# Vitis vinifera Peptidase A1 domain-containing protein (VITISV_043237)

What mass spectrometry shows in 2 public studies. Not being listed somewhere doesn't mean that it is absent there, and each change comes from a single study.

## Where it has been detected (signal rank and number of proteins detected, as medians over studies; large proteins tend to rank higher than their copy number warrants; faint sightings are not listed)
leaf petiole [rank 28 of 3900 (1 study)]
leaf petiole (Vitis vinifera with Grapevine red blotch virus) [rank 42 of 4000 (1 study)]
young leaf (Vitis vinifera with Grapevine red blotch virus) [rank 900 of 2400 (1 study)]
berry skin [rank 700 of 1000 (1 study)]
young leaf [rank 1600 of 2400 (1 study)]
leaf (Vitis vinifera with Grapevine red blotch virus) [rank 1700 of 2400 (1 study)]